**Aedes aegypti 5564603 DNA replication licensing factor MCM4**

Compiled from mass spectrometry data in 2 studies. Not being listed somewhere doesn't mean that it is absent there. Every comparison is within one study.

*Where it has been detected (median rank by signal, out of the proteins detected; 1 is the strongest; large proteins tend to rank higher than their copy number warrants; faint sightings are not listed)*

  embryo (Aedes aegypti with Wolbachia pipientis) [#360 of 1000 (1 study)]
  Aag-2 cells (Aedes aegypti with Chikungunya virus) [#630 of 1300 (1 study)]
  Aag-2 cells [#690 of 1400 (1 study)]
  testis (Aedes aegypti with Wolbachia pipientis) [#1600 of 2400 (1 study)]